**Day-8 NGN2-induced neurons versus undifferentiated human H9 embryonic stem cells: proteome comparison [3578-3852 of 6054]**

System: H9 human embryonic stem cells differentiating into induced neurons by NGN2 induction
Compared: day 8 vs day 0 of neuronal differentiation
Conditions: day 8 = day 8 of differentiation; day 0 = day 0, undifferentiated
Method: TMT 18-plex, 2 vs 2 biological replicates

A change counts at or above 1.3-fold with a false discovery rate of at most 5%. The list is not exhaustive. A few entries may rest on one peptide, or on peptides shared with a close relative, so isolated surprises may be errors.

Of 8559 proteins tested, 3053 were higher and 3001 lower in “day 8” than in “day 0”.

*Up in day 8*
symbol	protein_name	fold_change	same_direction_in
SLC25A13	Electrogenic aspartate/glutamate antiporter SLC25A13, mitochondrial	1.9x	2/2
TTC13	Tetratricopeptide repeat protein 13	1.9x	2/2
ATP2B2	Plasma membrane calcium-transporting ATPase 2	1.9x	2/2
PCCA	Propionyl-CoA carboxylase alpha chain, mitochondrial	1.9x	2/2
FRS2	Fibroblast growth factor receptor substrate 2	1.8x	2/2
SIRPA	Tyrosine-protein phosphatase non-receptor type substrate 1	1.8x	2/2
INPP4A	Inositol polyphosphate-4-phosphatase type I A	1.8x	2/2
DVL3	Segment polarity protein dishevelled homolog DVL-3	1.8x	2/2
ANP32A	Acidic leucine-rich nuclear phosphoprotein 32 family member A	1.8x	2/2
GIT2	ARF GTPase-activating protein GIT2	1.8x	2/2
SLC25A30	Kidney mitochondrial carrier protein 1	1.8x	2/2
ACTR3	Actin-related protein 3	1.8x	2/2
MAP4K5	Mitogen-activated protein kinase kinase kinase kinase 5	1.8x	2/2
ARL6IP5	PRA1 family protein 3	1.8x	2/2
ACOX3	Peroxisomal acyl-coenzyme A oxidase 3	1.8x	2/2
NECTIN3	Nectin-3	1.8x	2/2
PSAP	Prosaposin	1.8x	2/2
VANGL2	Vang-like protein 2	1.8x	2/2
HYKK	Hydroxylysine kinase	1.8x	2/2
CNTNAP3	Contactin-associated protein-like 3	1.8x	2/2
RAB30	Ras-related protein Rab-30	1.8x	2/2
MANF	Mesencephalic astrocyte-derived neurotrophic factor	1.8x	2/2
STN1	CST complex subunit STN1	1.8x	2/2
NES	Nestin	1.8x	2/2
RNPEP	Aminopeptidase B	1.8x	2/2
TMEM134	Transmembrane protein 134	1.8x	2/2
SESN1	Sestrin-1	1.8x	2/2
AP1M1	AP-1 complex subunit mu-1	1.8x	2/2
POMGNT2	Protein O-linked-mannose beta-1,4-N-acetylglucosaminyltransferase 2	1.8x	2/2
GGA1	ADP-ribosylation factor-binding protein GGA1	1.8x	2/2
UBTD2	Ubiquitin domain-containing protein 2	1.8x	2/2
VGF	Neurosecretory protein VGF	1.8x	2/2
GOLM2	Protein GOLM2	1.8x	2/2
TERF2	Telomeric repeat-binding factor 2	1.8x	2/2
EGLN1	Egl nine homolog 1	1.8x	2/2
WDR91	WD repeat-containing protein 91	1.8x	2/2
TDG	G/T mismatch-specific thymine DNA glycosylase	1.8x	2/2
DAGLA	Diacylglycerol lipase-alpha	1.8x	2/2
IFFO2	Intermediate filament family orphan 2	1.8x	2/2
VPS37B	Vacuolar protein sorting-associated protein 37B	1.8x	2/2
OSBPL6	Oxysterol-binding protein-related protein 6	1.8x	2/2
LAMP2	Lysosome-associated membrane glycoprotein 2	1.8x	2/2
NAGA	Alpha-N-acetylgalactosaminidase	1.8x	2/2
SH2B1	SH2B adapter protein 1	1.8x	2/2
RASSF2	Ras association domain-containing protein 2	1.8x	2/2
PUDP	Pseudouridine-5'-phosphatase	1.8x	2/2
MINPP1	Multiple inositol polyphosphate phosphatase 1	1.8x	2/2
CYB5B	Cytochrome b5 type B	1.8x	2/2
CALCOCO1	Calcium-binding and coiled-coil domain-containing protein 1	1.8x	2/2
AFDN	Afadin	1.8x	2/2
DCTD	Deoxycytidylate deaminase	1.8x	2/2
TACC2	Transforming acidic coiled-coil-containing protein 2	1.8x	2/2
LFNG	Beta-1,3-N-acetylglucosaminyltransferase lunatic fringe	1.8x	2/2
NOVA2	RNA-binding protein Nova-2	1.8x	2/2
ALG10B	Dol-P-Glc:Glc(2)Man(9)GlcNAc(2)-PP-Dol alpha-1,2-glucosyltransferase	1.8x	2/2
VPS50	Syndetin	1.8x	2/2
TATDN3	Deoxyribonuclease TATDN3	1.8x	2/2
DYNC1LI1	Cytoplasmic dynein 1 light intermediate chain 1	1.8x	2/2
FAM91A1	Protein FAM91A1	1.8x	2/2
CERCAM	Inactive glycosyltransferase 25 family member 3	1.8x	2/2
TEX264	Testis-expressed protein 264	1.8x	2/2
MIPOL1	Mirror-image polydactyly gene 1 protein	1.8x	2/2
TMED7	Transmembrane emp24 domain-containing protein 7	1.8x	2/2
CEP250	Centrosome-associated protein CEP250	1.8x	2/2
VPS52	Vacuolar protein sorting-associated protein 52 homolog	1.8x	2/2
MAST3	Microtubule-associated serine/threonine-protein kinase 3	1.8x	2/2
ZNF276	Zinc finger protein 276	1.8x	2/2
CHIC2	Cysteine-rich hydrophobic domain-containing protein 2	1.8x	2/2
ARHGAP35	Rho GTPase-activating protein 35	1.8x	2/2
KLHL15	Kelch-like protein 15	1.8x	2/2
SAMM50	Sorting and assembly machinery component 50 homolog	1.8x	2/2
KIF1B	Isoform of O60333, Kinesin family member 1Bbeta isoform II	1.8x	2/2
ATP8B2	Phospholipid-transporting ATPase ID	1.8x	2/2
PHF21A	PHD finger protein 21A	1.8x	2/2
FKBP2	Peptidyl-prolyl cis-trans isomerase FKBP2	1.8x	2/2
UBE2G2	Ubiquitin-conjugating enzyme E2 G2	1.8x	2/2
NUDT16	U8 snoRNA-decapping enzyme	1.8x	2/2
FAM53C	Protein FAM53C	1.8x	2/2
UBQLN1	Ubiquilin-1	1.8x	2/2
KCTD17	BTB/POZ domain-containing protein KCTD17	1.8x	2/2
CAMKK1	Calcium/calmodulin-dependent protein kinase kinase 1	1.8x	2/2
SLC9A6	Sodium/hydrogen exchanger 6	1.8x	2/2
PRKAG1	5'-AMP-activated protein kinase subunit gamma-1	1.8x	2/2
ATP6V0D1	V-type proton ATPase subunit d 1	1.8x	2/2
DUS4L-BCAP29	Isoform of O95620, DUS4L-BCAP29 readthrough	1.8x	2/2
LAMTOR2	Ragulator complex protein LAMTOR2	1.8x	2/2
PLPPR3	Phospholipid phosphatase-related protein type 3	1.8x	2/2
RALY	RNA-binding protein Raly	1.8x	2/2
COX4I1	Cytochrome c oxidase subunit 4 isoform 1, mitochondrial	1.8x	2/2
NDST1	Bifunctional heparan sulfate N-deacetylase/N-sulfotransferase 1	1.8x	2/2
RAB14	Ras-related protein Rab-14	1.8x	2/2
ZHX3	Zinc fingers and homeoboxes protein 3	1.8x	2/2
CES3	Carboxylesterase 3	1.8x	2/2
TBC1D5	TBC1 domain family member 5	1.8x	2/2
GOLGA3	Golgin subfamily A member 3	1.8x	2/2
AK3	GTP:AMP phosphotransferase AK3, mitochondrial	1.8x	2/2
PROX1	Prospero homeobox protein 1	1.8x	2/2
CTNS	Cystinosin	1.8x	2/2
EPS15L1	Epidermal growth factor receptor substrate 15-like 1	1.8x	2/2
ATF2	Cyclic AMP-dependent transcription factor ATF-2	1.8x	2/2
DLGAP4	Disks large-associated protein 4	1.8x	2/2
MAPKBP1	Mitogen-activated protein kinase-binding protein 1	1.8x	2/2
RPA2	Replication protein A 32 kDa subunit	1.8x	2/2
RC3H2	Roquin-2	1.8x	2/2
TXNDC11	Thioredoxin domain-containing protein 11	1.8x	2/2
FAM13A	Protein FAM13A	1.8x	2/2
RGL2	Ral guanine nucleotide dissociation stimulator-like 2	1.8x	2/2
INPP5A	Inositol polyphosphate-5-phosphatase A	1.8x	2/2
GATD1	Glutamine amidotransferase-like class 1 domain-containing protein 1	1.8x	2/2
COL6A1	Collagen alpha-1(VI) chain	1.8x	2/2
PAK5	Serine/threonine-protein kinase PAK 5	1.8x	2/2
ARMC5	Armadillo repeat-containing protein 5	1.8x	2/2
TP53BP1	TP53-binding protein 1	1.8x	2/2
GABARAPL2	Gamma-aminobutyric acid receptor-associated protein-like 2	1.8x	2/2
PREP	Prolyl endopeptidase	1.8x	2/2
PARVA	Alpha-parvin	1.8x	2/2
PLCB4	1-phosphatidylinositol 4,5-bisphosphate phosphodiesterase beta-4	1.8x	2/2
COX19	Cytochrome c oxidase assembly protein COX19	1.8x	2/2
ATP6V1B1	V-type proton ATPase subunit B, kidney isoform	1.8x	2/2
RAP2A	Ras-related protein Rap-2a	1.8x	2/2
ACO2	Aconitate hydratase, mitochondrial	1.8x	2/2
SH3RF1	E3 ubiquitin-protein ligase SH3RF1	1.8x	2/2
SNF8	Vacuolar-sorting protein SNF8	1.8x	2/2
TOMM7	Mitochondrial import receptor subunit TOM7 homolog	1.8x	2/2
NDUFA12	NADH dehydrogenase [ubiquinone] 1 alpha subcomplex subunit 12	1.8x	2/2
NPC2	NPC intracellular cholesterol transporter 2	1.8x	2/2
PTPN21	Tyrosine-protein phosphatase non-receptor type 21	1.8x	2/2
UBA1	Ubiquitin-like modifier-activating enzyme 1	1.8x	2/2
DTX3	Probable E3 ubiquitin-protein ligase DTX3	1.8x	2/2
SLC27A1	Long-chain fatty acid transport protein 1	1.8x	2/2
ADAP1	Arf-GAP with dual PH domain-containing protein 1	1.8x	2/2
EIPR1	EARP and GARP complex-interacting protein 1	1.8x	2/2
SEPTIN11	Septin-11	1.8x	2/2
TP53I3	Quinone oxidoreductase PIG3	1.8x	2/2
MBLAC2	Acyl-coenzyme A thioesterase MBLAC2	1.8x	2/2
DDA1	DET1- and DDB1-associated protein 1	1.8x	2/2
DCTN5	Dynactin subunit 5	1.8x	2/2
KIAA1671	Uncharacterized protein KIAA1671	1.8x	2/2

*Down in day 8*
gene	description	fold_change	same_direction_in
EXTL2	Exostosin-like 2	1.8x	2/2
SBK1	Serine/threonine-protein kinase SBK1	1.8x	2/2
CNKSR2	Connector enhancer of kinase suppressor of ras 2	1.8x	2/2
GTPBP10	GTP-binding protein 10	1.8x	2/2
RRM1	Ribonucleoside-diphosphate reductase large subunit	1.8x	2/2
MCM4	DNA replication licensing factor MCM4	1.8x	2/2
LIMK2	LIM domain kinase 2	1.8x	2/2
TRPC4AP	Short transient receptor potential channel 4-associated protein	1.8x	2/2
UBR2	E3 ubiquitin-protein ligase UBR2	1.8x	2/2
ERCC2	General transcription and DNA repair factor IIH helicase subunit XPD	1.8x	2/2
GRK6	G protein-coupled receptor kinase 6	1.8x	2/2
STK24	Serine/threonine-protein kinase 24	1.8x	2/2
DHCR7	7-dehydrocholesterol reductase	1.8x	2/2
TTLL5	Tubulin polyglutamylase TTLL5	1.8x	2/2
MTO1	5-taurinomethyluridine-[tRNA] synthase subunit MTO1, mitochondrial	1.8x	2/2
DHX37	Probable ATP-dependent RNA helicase DHX37	1.8x	2/2
THRAP3	Thyroid hormone receptor-associated protein 3	1.8x	2/2
DIPK2A	Divergent protein kinase domain 2A	1.8x	2/2
PTDSS1	Phosphatidylserine synthase 1	1.8x	2/2
BRWD1	Bromodomain and WD repeat-containing protein 1	1.8x	2/2
EPB41L2	Band 4.1-like protein 2	1.8x	2/2
MED11	Mediator of RNA polymerase II transcription subunit 11	1.8x	2/2
RPL10	Large ribosomal subunit protein uL16	1.8x	2/2
KLHL18	Kelch-like protein 18	1.8x	2/2
PUF60	Poly(U)-binding-splicing factor PUF60	1.8x	2/2
MSMO1	Methylsterol monooxygenase 1	1.8x	2/2
OGFOD3	2-oxoglutarate and iron-dependent oxygenase domain-containing protein 3	1.8x	2/2
POLD2	DNA polymerase delta subunit 2	1.8x	2/2
ELOA	Elongin-A	1.8x	2/2
WBP11	WW domain-binding protein 11	1.8x	2/2
AARS1	Alanine--tRNA ligase, cytoplasmic	1.8x	2/2
BOD1L1	Biorientation of chromosomes in cell division protein 1-like 1	1.8x	2/2
NUDT4B	Diphosphoinositol polyphosphate phosphohydrolase NUDT4B	1.8x	2/2
RBM17	Splicing factor 45	1.8x	2/2
TOP3A	DNA topoisomerase 3-alpha	1.8x	2/2
TAF2	Transcription initiation factor TFIID subunit 2	1.8x	2/2
TPD52	Tumor protein D52	1.8x	2/2
TTC14	Tetratricopeptide repeat protein 14	1.8x	2/2
RAB9A	Ras-related protein Rab-9A	1.8x	2/2
FAM117B	Protein FAM117B	1.8x	2/2
RYK	Tyrosine-protein kinase RYK	1.8x	2/2
PPIF	Peptidyl-prolyl cis-trans isomerase F, mitochondrial	1.8x	2/2
CNNM3	Metal transporter CNNM3	1.8x	2/2
RPL9	Large ribosomal subunit protein uL6	1.8x	2/2
MTHFD1	C-1-tetrahydrofolate synthase, cytoplasmic	1.8x	2/2
CSE1L	Exportin-2	1.8x	2/2
TMEM87A	Transmembrane protein 87A	1.8x	2/2
PFAS	Phosphoribosylformylglycinamidine synthase	1.8x	2/2
LRPPRC	Leucine-rich PPR motif-containing protein, mitochondrial	1.8x	2/2
C11orf98	Uncharacterized protein C11orf98	1.8x	2/2
PABPC1	Polyadenylate-binding protein 1	1.8x	2/2
NARS1	Asparagine--tRNA ligase, cytoplasmic	1.8x	2/2
FAN1	Fanconi-associated nuclease 1	1.8x	2/2
GCLM	Glutamate--cysteine ligase regulatory subunit	1.8x	2/2
MED12L	Mediator of RNA polymerase II transcription subunit 12-like protein	1.8x	2/2
EIF3K	Eukaryotic translation initiation factor 3 subunit K	1.8x	2/2
ZNF808	Zinc finger protein 808	1.8x	2/2
HSP90AA1	Heat shock protein HSP 90-alpha	1.8x	2/2
CTSV	Cathepsin L2	1.8x	2/2
ZMYM2	Zinc finger MYM-type protein 2	1.8x	2/2
CPNE2	Copine-2	1.8x	2/2
SKP2	S-phase kinase-associated protein 2	1.8x	2/2
TELO2	Telomere length regulation protein TEL2 homolog	1.8x	2/2
TSR2	Pre-rRNA-processing protein TSR2 homolog	1.8x	2/2
CAPN15	Calpain-15	1.8x	2/2
EXOSC5	Exosome complex component RRP46	1.7x	2/2
RAN	GTP-binding nuclear protein Ran	1.7x	2/2
PABPC4L	Polyadenylate-binding protein 4-like	1.7x	2/2
CHEK2	Serine/threonine-protein kinase Chk2	1.7x	2/2
SCLT1	Sodium channel and clathrin linker 1	1.7x	2/2
RPS26P11	Putative ribosomal protein eS26-like	1.7x	2/2
CEP89	Centrosomal protein of 89 kDa	1.7x	2/2
NDOR1	NADPH-dependent diflavin oxidoreductase 1	1.7x	2/2
DNAJA2	DnaJ homolog subfamily A member 2	1.7x	2/2
NUDCD1	NudC domain-containing protein 1	1.7x	2/2
SMARCA1	SWI/SNF-related matrix-associated actin-dependent regulator of chromatin subfamily A member 1	1.7x	2/2
TNFAIP8	Tumor necrosis factor alpha-induced protein 8	1.7x	2/2
SRP9	Signal recognition particle 9 kDa protein	1.7x	2/2
CERT1	Ceramide transfer protein	1.7x	2/2
RPS6	Small ribosomal subunit protein eS6	1.7x	2/2
DCTPP1	dCTP pyrophosphatase 1	1.7x	2/2
AHCYL1	S-adenosylhomocysteine hydrolase-like protein 1	1.7x	2/2
RPS15	Isoform of P62841, 40S ribosomal protein S15	1.7x	2/2
SIRT5	NAD-dependent protein deacylase sirtuin-5, mitochondrial	1.7x	2/2
MTG2	Mitochondrial ribosome-associated GTPase 2	1.7x	2/2
NASP	Nuclear autoantigenic sperm protein	1.7x	2/2
ZSWIM1	Zinc finger SWIM domain-containing protein 1	1.7x	2/2
PXN	Paxillin	1.7x	2/2
TDP2	Tyrosyl-DNA phosphodiesterase 2	1.7x	2/2
MLLT10	Protein AF-10	1.7x	2/2
EIF2B2	Translation initiation factor eIF2B subunit beta	1.7x	2/2
PAXBP1	PAX3- and PAX7-binding protein 1	1.7x	2/2
PITPNM1	Membrane-associated phosphatidylinositol transfer protein 1	1.7x	2/2
NEPRO	Nucleolus and neural progenitor protein	1.7x	2/2
LGMN	Legumain	1.7x	2/2
SCNM1	Sodium channel modifier 1	1.7x	2/2
ZDHHC22	Palmitoyltransferase ZDHHC22	1.7x	2/2
ARHGEF9	Rho guanine nucleotide exchange factor 9	1.7x	2/2
CSNK1A1	Casein kinase I isoform alpha	1.7x	2/2
SMARCA5	SWI/SNF-related matrix-associated actin-dependent regulator of chromatin subfamily A member 5	1.7x	2/2
SPICE1	Spindle and centriole-associated protein 1	1.7x	2/2
MRPL12	Large ribosomal subunit protein bL12m	1.7x	2/2
CD83	CD83 antigen	1.7x	2/2
FIGNL1	Fidgetin-like protein 1	1.7x	2/2
NCBP2AS2	Protein NCBP2AS2	1.7x	2/2
PKNOX1	Homeobox protein PKNOX1	1.7x	2/2
FEM1C	Protein fem-1 homolog C	1.7x	2/2
PRPS2	Ribose-phosphate pyrophosphokinase 2	1.7x	2/2
FAHD2A	Oxaloacetate tautomerase FAHD2A, mitochondrial	1.7x	2/2
RFLNB	Refilin-B	1.7x	2/2
PCNA	Proliferating cell nuclear antigen	1.7x	2/2
GPATCH1	G patch domain-containing protein 1	1.7x	2/2
SLC25A39	Mitochondrial glutathione transporter SLC25A39	1.7x	2/2
FNBP1L	Formin-binding protein 1-like	1.7x	2/2
PRIM2	DNA primase large subunit	1.7x	2/2
RPL28	Large ribosomal subunit protein eL28	1.7x	2/2
RAB11FIP5	Isoform of Q9BXF6, Rab11 family-interacting protein 5	1.7x	2/2
ATP6AP2	Renin receptor	1.7x	2/2
SNX10	Sorting nexin-10	1.7x	2/2
FAM222B	Protein FAM222B	1.7x	2/2
HAUS2	HAUS augmin-like complex subunit 2	1.7x	2/2
RNF25	E3 ubiquitin-protein ligase RNF25	1.7x	2/2
TPMT	Thiopurine S-methyltransferase	1.7x	2/2
PTPN2	Tyrosine-protein phosphatase non-receptor type 2	1.7x	2/2
MMACHC	Cyanocobalamin reductase / alkylcobalamin dealkylase	1.7x	2/2
RLF	Zinc finger protein Rlf	1.7x	2/2
FBXL19	F-box/LRR-repeat protein 19	1.7x	2/2
HSPBP1	Hsp70-binding protein 1	1.7x	2/2
HMBS	Porphobilinogen deaminase	1.7x	2/2
ACSL4	Long-chain-fatty-acid--CoA ligase 4	1.7x	2/2
CCDC174	Coiled-coil domain-containing protein 174	1.7x	2/2
KANSL1	KAT8 regulatory NSL complex subunit 1	1.7x	2/2
HOOK2	Protein Hook homolog 2	1.7x	2/2
TRIOBP	TRIO and F-actin-binding protein	1.7x	2/2
SDHB	Succinate dehydrogenase [ubiquinone] iron-sulfur subunit, mitochondrial	1.7x	2/2
NSUN5	28S rRNA (cytosine-C(5))-methyltransferase	1.7x	2/2
TYW1	S-adenosyl-L-methionine-dependent tRNA 4-demethylwyosine synthase TYW1	1.7x	2/2